KHK – Ketohexokinase, Sus scrofa

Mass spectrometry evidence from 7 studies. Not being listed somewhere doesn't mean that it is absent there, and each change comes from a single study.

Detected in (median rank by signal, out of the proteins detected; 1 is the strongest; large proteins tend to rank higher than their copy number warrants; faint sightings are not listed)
• duodenum	rank 380 of 3500 (1 study)
• kidney	rank 480 of 3300 (1 study)
• liver	rank 370 of 1900 (1 study)
• stomach pylorus	rank 640 of 3000 (1 study)
• pancreas	rank 1100 of 6900 (1 study)
• jejunum	rank 860 of 1300 (1 study)
• jejunum	rank 1800 of 3500 (1 study)

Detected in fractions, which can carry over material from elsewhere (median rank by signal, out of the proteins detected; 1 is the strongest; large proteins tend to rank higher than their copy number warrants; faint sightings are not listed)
• kidney, cytosol	rank 120 of 1600 (1 study)
• liver, cytosol	rank 140 of 1300 (1 study)
• liver, microsomes	rank 490 of 1800 (1 study)

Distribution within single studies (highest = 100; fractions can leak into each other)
• jejunum 100, distal colon 27

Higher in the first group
• 240 days vs 60 days of age, in backfat of Ningxiang barrow pigs: 1.3-fold (n=3)

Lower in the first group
• PEDV infection vs uninfected control, in jejunum of 7-day-old piglets: quantified only in Control (n=7)